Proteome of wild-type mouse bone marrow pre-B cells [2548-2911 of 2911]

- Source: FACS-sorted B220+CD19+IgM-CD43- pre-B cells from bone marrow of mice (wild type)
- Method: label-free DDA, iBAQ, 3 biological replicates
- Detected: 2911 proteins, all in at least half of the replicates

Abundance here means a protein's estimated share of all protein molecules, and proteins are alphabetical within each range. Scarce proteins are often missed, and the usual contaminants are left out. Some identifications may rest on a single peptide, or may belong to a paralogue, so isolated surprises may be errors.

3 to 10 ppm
- Aaas – Aladin
- Aarsd1 – Alanyl-tRNA editing protein Aarsd1
- Acox3 – Peroxisomal acyl-coenzyme A oxidase 3
- Acsf3 – Malonate--CoA ligase ACSF3, mitochondrial
- Actr8 – Actin-related protein 8
- Adam10 – Disintegrin and metalloproteinase domain-containing protein 10
- Ago1 – Protein argonaute-1
- Ahctf1 – Protein ELYS
- Anapc4 – Anaphase-promoting complex subunit 4
- Ap3d1 – AP-3 complex subunit delta-1
- Arap1 – Arf-GAP with Rho-GAP domain, ANK repeat and PH domain-containing protein 1
- Aspscr1 – Tether containing UBX domain for GLUT4
- Atad2 – ATPase family AAA domain-containing protein 2
- Atg7 – Ubiquitin-like modifier-activating enzyme ATG7
- Atp8a1 – Phospholipid-transporting ATPase IA
- Atpaf2 – ATP synthase mitochondrial F1 complex assembly factor 2
- Aven – Cell death regulator Aven
- Baz1a – Bromodomain adjacent to zinc finger domain protein 1A
- Bicd2 – Protein bicaudal D homolog 2
- Brap – BRCA1-associated protein
- Brd8 – Bromodomain-containing protein 8
- Brms1 – Breast cancer metastasis-suppressor 1 homolog
- Cab39 – Calcium-binding protein 39
- Camk1d/Camk1 – Calcium/calmodulin-dependent protein kinase type 1D
- Ccdc174 – Coiled-coil domain-containing protein 174
- Cd180 – CD180 antigen
- Cdc123 – Translation initiation factor eIF2 assembly protein
- Cdc27 – Cell division cycle protein 27 homolog
- Cdkn2d – Cyclin-dependent kinase 4 inhibitor D
- Cep170 – Centrosomal protein of 170 kDa
- Cfap20 – Cilia- and flagella-associated protein 20
- Chm – Rab proteins geranylgeranyltransferase component A 1
- Ckap4 – Cytoskeleton-associated protein 4
- Ckap5 – Cytoskeleton-associated protein 5
- Clasp1 – CLIP-associating protein 1
- Clasrp – CLK4-associating serine/arginine rich protein
- Cluh – Clustered mitochondria protein homolog
- Cmah – Cytidine monophosphate-N-acetylneuraminic acid hydroxylase
- Cnot10 – CCR4-NOT transcription complex subunit 10
- Cntrl – Centriolin
- Crocc – Rootletin
- Dcaf1 – DDB1- and CUL4-associated factor 1
- Ddx20 – Probable ATP-dependent RNA helicase DDX20
- Ddx50 – ATP-dependent RNA helicase DDX50
- Ddx51 – ATP-dependent RNA helicase DDX51
- Dennd5b – DENN domain-containing protein 5B
- Dgcr8 – Microprocessor complex subunit DGCR8
- Diaph1 – Protein diaphanous homolog 1
- Dido1 – Death-inducer obliterator 1
- Dlg1 – Disks large homolog 1
- Dnaaf5 – Dynein axonemal assembly factor 5
- Dph6 – Diphthine--ammonia ligase
- DSCC1 – Sister chromatid cohesion protein DCC1
- Dsp – Desmoplakin
- Dync1li2 – Cytoplasmic dynein 1 light intermediate chain 2
- E2f4 – Transcription factor E2F4
- Efl1 – Elongation factor-like GTPase 1
- Efr3a – Protein EFR3 homolog A
- Eif2b1 – Translation initiation factor eIF2B subunit alpha
- Elmo2 – Engulfment and cell motility protein 2
- Entpd5 – Ectonucleoside triphosphate diphosphohydrolase 5
- Erbin – Erbin
- Esf1 – ESF1 homolog
- Exoc7 – Exocyst complex component 7
- Exosc10 – Exosome complex component 10
- Flnb – Filamin-B
- Flot2 – Flotillin-2
- Gale – UDP-glucose 4-epimerase
- Gbe1 – 1,4-alpha-glucan-branching enzyme
- Gcc2 – GRIP and coiled-coil domain-containing protein 2
- Gfpt1 – Glutamine--fructose-6-phosphate aminotransferase [isomerizing] 1
- Gigyf1 – GRB10-interacting GYF protein 1
- Gins1 – DNA replication complex GINS protein PSF1
- Gmip – GEM-interacting protein
- Gnl3l – Guanine nucleotide-binding protein-like 3-like protein
- Gtf3c1 – General transcription factor 3C polypeptide 1
- Haus1 – HAUS augmin-like complex subunit 1
- Haus7 – HAUS augmin-like complex subunit 7
- Helb – DNA helicase B
- Ibtk – Inhibitor of Bruton tyrosine kinase
- Ikbkb – Inhibitor of nuclear factor kappa-B kinase subunit beta
- Ints10 – Integrator complex subunit 10
- Ipo8 – Importin-8
- Isg20l2 – Interferon-stimulated 20 kDa exonuclease-like 2
- Itch – E3 ubiquitin-protein ligase Itchy
- Itgb1 – Integrin beta-1
- Itpr2 – Inositol 1,4,5-trisphosphate-gated calcium channel ITPR2
- Kdm1b – Lysine-specific histone demethylase 1B
- Kdm2a – Lysine-specific demethylase 2A
- Kif2a – Kinesin-like protein KIF2A
- Larp4b – La-related protein 4B
- Lig3 – DNA ligase 3
- Lrba – Lipopolysaccharide-responsive and beige-like anchor protein
- Ltv1 – Protein LTV1 homolog
- Macf1 – Microtubule-actin cross-linking factor 1, isoforms 1/2/3/4
- Malt1 – Mucosa-associated lymphoid tissue lymphoma translocation protein 1 homolog
- Man2a1 – Alpha-mannosidase 2
- Man2c1 – Alpha-mannosidase 2C1
- Manba – Beta-mannosidase
- Map2k3 – Dual specificity mitogen-activated protein kinase kinase 3
- Map2k6 – Dual specificity mitogen-activated protein kinase kinase 6
- Mdm1 – Nuclear protein MDM1
- Med12 – Mediator of RNA polymerase II transcription subunit 12
- Med16 – Mediator of RNA polymerase II transcription subunit 16
- Med24 – Mediator of RNA polymerase II transcription subunit 24
- Mta1 – Metastasis-associated protein MTA1
- Mtmr2 – Phosphatidylinositol-3,5-bisphosphate 3-phosphatase MTMR2
- Myo9b – Unconventional myosin-IXb
- Naf1 – H/ACA ribonucleoprotein complex non-core subunit NAF1
- Ncapg2 – Condensin-2 complex subunit G2
- Ncoa2 – Nuclear receptor coactivator 2
- Nedd4 – E3 ubiquitin-protein ligase NEDD4
- Nedd9 – Enhancer of filamentation 1
- Nfkbia – NF-kappa-B inhibitor alpha
- Nkiras2 – NF-kappa-B inhibitor-interacting Ras-like protein 2
- Nop2 – 28S rRNA (cytosine-C(5))-methyltransferase
- Nop53 – Ribosome biogenesis protein NOP53
- Nrbf2 – Nuclear receptor-binding factor 2
- Nup188 – Nucleoporin NUP188
- Os9 – Protein OS-9
- Osbpl11 – Oxysterol-binding protein-related protein 11
- Oxr1 – Oxidation resistance protein 1
- Phf2 – Lysine-specific demethylase PHF2
- Plcg1 – 1-phosphatidylinositol 4,5-bisphosphate phosphodiesterase gamma-1
- Plec – Plectin
- Pogz – Pogo transposable element with ZNF domain
- Poldip2 – Polymerase delta-interacting protein 2
- Pot1 – Protection of telomeres protein 1
- Ppp2r2d – Serine/threonine-protein phosphatase 2A 55 kDa regulatory subunit B delta isoform
- Ppp4r3b – Serine/threonine-protein phosphatase 4 regulatory subunit 3B
- Ptges2 – Prostaglandin E synthase 2
- Ptpn2 – Tyrosine-protein phosphatase non-receptor type 2
- Ptprj – Receptor-type tyrosine-protein phosphatase eta
- Pum2 – Pumilio homolog 2
- Rab3gap2 – Rab3 GTPase-activating protein non-catalytic subunit
- Rabep1 – Rab GTPase-binding effector protein 1
- Rbm45 – RNA-binding protein 45
- Rcn1 – Reticulocalbin-1
- Rfxap – Regulatory factor X-associated protein
- Rgs14 – Regulator of G-protein signaling 14
- Rin3 – Ras and Rab interactor 3
- Rmdn1 – Regulator of microtubule dynamics protein 1
- Rnf220 – E3 ubiquitin-protein ligase Rnf220
- Rngtt – mRNA-capping enzyme
- Rrbp1 – Ribosome-binding protein 1
- Rrp12 – RRP12-like protein
- Rrp1b – Ribosomal RNA processing protein 1 homolog B
- Rtn4ip1 – NAD(P)H oxidoreductase RTN4IP1, mitochondrial
- Sacs – Sacsin
- Samd9l – Sterile alpha motif domain-containing protein 9-like
- Sbno1 – Protein strawberry notch homolog 1
- Scyl1 – N-terminal kinase-like protein
- Scyl2 – SCY1-like protein 2
- Sec23a – Protein transport protein Sec23A
- Selenoo – Protein adenylyltransferase SelO, mitochondrial
- Setdb1 – Histone-lysine N-methyltransferase SETDB1
- Sh3bp1 – SH3 domain-binding protein 1
- Sirt2 – NAD-dependent protein deacetylase sirtuin-2
- Slc1a5 – Neutral amino acid transporter B(0)
- Slk – STE20-like serine/threonine-protein kinase
- Smarcal1 – SWI/SNF-related matrix-associated actin-dependent regulator of chromatin subfamily A-like protein 1
- Smg6 – Telomerase-binding protein EST1A
- Snx27 – Sorting nexin-27
- Sorl1 – Sortilin-related receptor
- Stam2 – Signal transducing adapter molecule 2
- Stard5 – StAR-related lipid transfer protein 5
- Stom – Stomatin
- Strip1 – Striatin-interacting protein 1
- Surf6 – Surfeit locus protein 6
- Taf2 – Transcription initiation factor TFIID subunit 2
- Taf5l – TAF5-like RNA polymerase II p300/CBP-associated factor-associated factor 65 kDa subunit 5L
- Taf6 – Transcription initiation factor TFIID subunit 6
- Tbc1d1 – TBC1 domain family member 1
- Tbcd – Tubulin-specific chaperone D
- Tdp2 – Tyrosyl-DNA phosphodiesterase 2
- Tf – Serotransferrin
- Tm9sf2 – Transmembrane 9 superfamily member 2
- Tmem30a – Cell cycle control protein 50A
- Tollip – Toll-interacting protein
- Topbp1 – DNA topoisomerase 2-binding protein 1
- Trrap – Transformation/transcription domain-associated protein
- Tstd3 – Thiosulfate sulfurtransferase/rhodanese-like domain-containing protein 3
- Ttc38 – Tetratricopeptide repeat protein 38
- Tubgcp2 – Gamma-tubulin complex component 2
- Tut4 – Terminal uridylyltransferase 4
- Txlng – Gamma-taxilin
- Ube2q1 – Ubiquitin-conjugating enzyme E2 Q1
- Ube4a – Ubiquitin conjugation factor E4 A
- Ube4b – Ubiquitin conjugation factor E4 B
- Ubr1 – E3 ubiquitin-protein ligase UBR1
- Ubr5 – E3 ubiquitin-protein ligase UBR5
- Uimc1 – BRCA1-A complex subunit RAP80
- Unk – RING finger protein unkempt homolog
- Usp25 – Ubiquitin carboxyl-terminal hydrolase 25
- Usp38 – Ubiquitin carboxyl-terminal hydrolase 38
- Usp48 – Ubiquitin carboxyl-terminal hydrolase 48
- Virma – Protein virilizer homolog
- Vps13a – Intermembrane lipid transfer protein VPS13A
- Vps35l – VPS35 endosomal protein-sorting factor-like
- Vps37a – Vacuolar protein sorting-associated protein 37A
- Vti1b – Vesicle transport through interaction with t-SNAREs homolog 1B
- Washc4 – WASH complex subunit 4
- Wdr37 – WD repeat-containing protein 37
- Wdr73 – Integrator complex assembly factor WDR73
- Wiz – Protein Wiz
- Xpot – Exportin-T
- Zbtb33 – Transcriptional regulator Kaiso
- Zeb2 – Zinc finger E-box-binding homeobox 2
- Zfr – Zinc finger RNA-binding protein
- Zwilch – Protein zwilch homolog

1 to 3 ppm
- Aacs – Acetoacetyl-CoA synthetase
- Acaca – Acetyl-CoA carboxylase 1
- Akap13 – A-kinase anchor protein 13
- Akt2 – RAC-beta serine/threonine-protein kinase
- Arfgef1 – Brefeldin A-inhibited guanine nucleotide-exchange protein 1
- Arfgef2 – Brefeldin A-inhibited guanine nucleotide-exchange protein 2
- Arfrp1 – ADP-ribosylation factor-related protein 1
- B3glct – Beta-1,3-glucosyltransferase
- Bcas3 – BCAS3 microtubule associated cell migration factor
- Bcr – Breakpoint cluster region protein
- Bloc1s5 – Biogenesis of lysosome-related organelles complex 1 subunit 5
- Bod1l – Biorientation of chromosomes in cell division protein 1-like 1
- Brat1 – Integrator complex assembly factor BRAT1
- Bsdc1 – BSD domain-containing protein 1
- C2cd5 – C2 domain-containing protein 5
- Capn7 – Calpain-7
- Clasp2 – CLIP-associating protein 2
- Cog2 – Conserved oligomeric Golgi complex subunit 2
- Cog6 – Conserved oligomeric Golgi complex subunit 6
- Cpne2 – Copine-2
- Ddx27 – Probable ATP-dependent RNA helicase DDX27
- Dennd3 – DENN domain-containing protein 3
- Dhx29 – ATP-dependent RNA helicase DHX29
- Ecsit – Evolutionarily conserved signaling intermediate in Toll pathway, mitochondrial
- Ep300 – Histone acetyltransferase p300
- Exoc5 – Exocyst complex component 5
- Fanci – Fanconi anemia group I protein homolog
- Fbxo38 – F-box only protein 38
- Fchsd2 – F-BAR and double SH3 domains protein 2
- Fdx1 – Adrenodoxin, mitochondrial
- Fhod1 – FH1/FH2 domain-containing protein 1
- Fig4 – Polyphosphoinositide phosphatase
- Glmn – Glomulin
- Heatr5b – HEAT repeat-containing protein 5B
- Hectd1 – E3 ubiquitin-protein ligase HECTD1
- Hectd3 – E3 ubiquitin-protein ligase HECTD3
- Inppl1 – Phosphatidylinositol 3,4,5-trisphosphate 5-phosphatase 2
- Ints12 – Integrator complex subunit 12
- Ints8 – Integrator complex subunit 8
- Ivns1abp – Influenza virus NS1A-binding protein homolog
- Jmjd1c – Probable JmjC domain-containing histone demethylation protein 2C
- Kat5 – Histone acetyltransferase KAT5
- Kbtbd4 – Kelch repeat and BTB domain-containing protein 4
- Kdm6a/Uty – Lysine-specific demethylase 6A
- Kifc1 – Kinesin-like protein KIFC1
- Kmt2a – Histone-lysine N-methyltransferase 2A
- Kntc1 – Kinetochore-associated protein 1
- Krit1 – Krev interaction trapped protein 1
- Ktn1 – Kinectin
- Lnpk – Endoplasmic reticulum junction formation protein lunapark
- Map4k4 – Mitogen-activated protein kinase kinase kinase kinase 4
- Mapkap1 – Target of rapamycin complex 2 subunit MAPKAP1
- Med8 – Mediator of RNA polymerase II transcription subunit 8
- Men1 – Menin
- Mettl13 – eEF1A lysine and N-terminal methyltransferase
- Mia2 – Melanoma inhibitory activity protein 2
- Mon2 – Protein MON2 homolog
- Mrpl1 – Large ribosomal subunit protein uL1m
- Mtor – Serine/threonine-protein kinase mTOR
- Mylk – Myosin light chain kinase, smooth muscle
- Naa25 – N-alpha-acetyltransferase 25, NatB auxiliary subunit
- Nbn – Nibrin
- Ncapd3 – Condensin-2 complex subunit D3
- Ncoa1 – Nuclear receptor coactivator 1
- Nfatc3 – Nuclear factor of activated T-cells, cytoplasmic 3
- Nomo1 – BOS complex subunit NOMO1
- Nqo2 – Ribosyldihydronicotinamide dehydrogenase [quinone]
- Nsmaf – Protein FAN
- Padi2 – Protein-arginine deiminase type-2
- Parp14 – Protein mono-ADP-ribosyltransferase PARP14
- Pask – PAS domain-containing serine/threonine-protein kinase
- Paxip1 – PAX-interacting protein 1
- Pbxip1 – Pre-B-cell leukemia transcription factor-interacting protein 1
- Pex5 – Peroxisomal targeting signal 1 receptor
- Phykpl – 5-phosphohydroxy-L-lysine phospho-lyase
- Pias1 – E3 SUMO-protein ligase PIAS1
- Pik3cg – Phosphatidylinositol 4,5-bisphosphate 3-kinase catalytic subunit gamma isoform
- Pole – DNA polymerase epsilon catalytic subunit A
- Prkar2b – cAMP-dependent protein kinase type II-beta regulatory subunit
- Prmt6 – Protein arginine N-methyltransferase 6
- Psme4 – Proteasome activator complex subunit 4
- Ptpn23 – Tyrosine-protein phosphatase non-receptor type 23
- Ptpra – Receptor-type tyrosine-protein phosphatase alpha
- Qrsl1 – Glutamyl-tRNA(Gln) amidotransferase subunit A, mitochondrial
- Rabggta – Geranylgeranyl transferase type-2 subunit alpha
- Rassf5 – Ras association domain-containing protein 5
- Rb1 – Retinoblastoma-associated protein
- Rnf213 – E3 ubiquitin-protein ligase RNF213
- Rps6ka1/Rps6ka2 – Ribosomal protein S6 kinase alpha-1
- S100pbp – S100P-binding protein
- Sars2 – Serine--tRNA ligase, mitochondrial
- Serpinb6 – Serpin B6
- Shc1 – SHC-transforming protein 1
- Stat5a – Signal transducer and activator of transcription 5A
- Svil – Supervillin
- Tank – TRAF family member-associated NF-kappa-B activator
- Tasor – Protein TASOR
- Tbc1d10a – TBC1 domain family member 10A
- Tbce – Tubulin-specific chaperone E
- Themis2 – Protein THEMIS2
- Tmem115 – Transmembrane protein 115
- Ttyh3 – Protein tweety homolog 3
- Tut1 – Speckle targeted PIP5K1A-regulated poly(A) polymerase
- Ubxn2b – UBX domain-containing protein 2B
- Unc93b1 – Protein unc-93 homolog B1
- Unkl – Putative E3 ubiquitin-protein ligase UNKL
- Usp8 – Ubiquitin carboxyl-terminal hydrolase 8
- Utp25 – U3 small nucleolar RNA-associated protein 25 homolog
- Vav2 – Guanine nucleotide exchange factor VAV2
- Vps18 – Vacuolar protein sorting-associated protein 18 homolog
- Vps52 – Vacuolar protein sorting-associated protein 52 homolog
- Wdr3 – WD repeat-containing protein 3
- Wdr7 – WD repeat-containing protein 7
- Wdr81 – WD repeat-containing protein 81
- Wwp2 – NEDD4-like E3 ubiquitin-protein ligase WWP2
- Xpnpep3 – Xaa-Pro aminopeptidase 3
- Xpo5 – Exportin-5
- Yars2 – Tyrosine--tRNA ligase, mitochondrial
- Yipf6 – Protein YIPF6
- Zfyve1 – Zinc finger FYVE domain-containing protein 1
- Zmym4 – Zinc finger MYM-type protein 4
- Znf131 – Zinc finger protein 131
- Znf592 – Zinc finger protein 592

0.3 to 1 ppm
- Akap9 – A-kinase anchor protein 9
- Arhgap18 – Rho GTPase-activating protein 18
- Atm – Serine-protein kinase ATM
- Cep63 – Centrosomal protein of 63 kDa
- Crls1 – Cardiolipin synthase (CMP-forming)
- Dennd4c – DENN domain-containing protein 4C
- Dhx40 – Probable ATP-dependent RNA helicase DHX40
- Dlgap4 – Disks large-associated protein 4
- Filip1l – Filamin A-interacting protein 1-like
- Hmcn1 – Hemicentin-1
- Kif22 – Kinesin-like protein KIF22
- Ltn1 – E3 ubiquitin-protein ligase listerin
- Mia3 – Transport and Golgi organization protein 1 homolog
- Myo5a – Unconventional myosin-Va
- Pcnt – Pericentrin
- Smg7 – Nonsense-mediated mRNA decay factor SMG7
- Ssh2 – Protein phosphatase Slingshot homolog 2
- Syne2 – Nesprin-2
- Tbc1d9b/Tbc1d9 – TBC1 domain family member 9B
- Tgtp1/Tgtp2 – T-cell-specific guanine nucleotide triphosphate-binding protein 1
- Thumpd2 – U6 snRNA (guanine-N(2))-methyltransferase THUMPD2
- Tsc1 – Hamartin
- Tubgcp6 – Gamma-tubulin complex component 6
- Urb1 – Nucleolar pre-ribosomal-associated protein 1
- Utp20 – Small subunit processome component 20 homolog
- Vps13c – Intermembrane lipid transfer protein VPS13C
- Znf574 – Zinc finger protein 574
- Zrsr2 – U2 small nuclear ribonucleoprotein auxiliary factor 35 kDa subunit-related protein 2

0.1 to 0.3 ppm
- Kmt2d – Histone-lysine N-methyltransferase 2D
- Smg1 – Serine/threonine-protein kinase SMG1
- Usp34 – Ubiquitin carboxyl-terminal hydrolase 34